Title: TG 18:0_18:0_18:2

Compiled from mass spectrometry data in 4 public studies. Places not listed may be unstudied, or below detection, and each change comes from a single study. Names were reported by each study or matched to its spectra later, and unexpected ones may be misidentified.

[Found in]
• whole organism (Caenorhabditis elegans) — 1 study
• subcutaneous adipose tissue (Homo sapiens) — 1 study
• visceral adipose tissue (Homo sapiens) — 1 study
• blood plasma (Homo sapiens) — 1 study
• pancreatic tumor cancer cells (Mus musculus) — 1 study

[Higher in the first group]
• blood plasma of adult human donors | Alport syndrome vs healthy control | 1.6x (n=20)
• blood plasma of adult human donors | diabetic kidney disease vs healthy control | 1.7x (n=15)